# Cer 20:1;O2/22:0;O

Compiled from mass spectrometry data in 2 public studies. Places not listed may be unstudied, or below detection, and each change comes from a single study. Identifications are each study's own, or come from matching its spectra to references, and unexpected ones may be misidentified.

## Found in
- whole body (Haemonchus contortus) — 1 study
- intestinal lumen (Homo sapiens) — 1 study
- stool (Homo sapiens) — 1 study